Ankyrin repeat and SOCS box-containing 13 (Asb13), Rattus norvegicus [D3ZEJ6]

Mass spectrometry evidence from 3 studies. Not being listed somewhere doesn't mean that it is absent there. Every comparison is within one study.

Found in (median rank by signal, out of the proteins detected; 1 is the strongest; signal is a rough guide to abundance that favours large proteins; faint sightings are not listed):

* frontal cortex  #4300 of 6700 (1 study)
* INS-1E cells  #6400 of 10000 (1 study)

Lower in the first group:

* rat INS-1E insulinoma cells; thapsigargin 200 nM (16 h) vs untreated: 1.7× (n=2)
* rat INS-1E insulinoma cells; thapsigargin 200 nM (24 h) vs untreated: 1.8× (n=2)

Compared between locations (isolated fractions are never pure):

* Rattus norvegicus INS-1E cells; cytoplasm vs total lysate: 1.9× higher (n=3)